RRP36 – Ribosomal RNA processing 36, Chlorocebus sabaeus

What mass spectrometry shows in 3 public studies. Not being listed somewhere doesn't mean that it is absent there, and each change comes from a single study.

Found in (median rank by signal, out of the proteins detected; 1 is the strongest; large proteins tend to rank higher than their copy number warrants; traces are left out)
* COS-7 cells: rank 3200 of 7900 (1 study)
* Vero E6 cells: rank 2800 of 5100 (2 studies, 1800 to 3800)

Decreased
* SARS-CoV-2 infection (24 h) vs mock [Vero E6 African green monkey kidney cells]: 1.8x (n=3)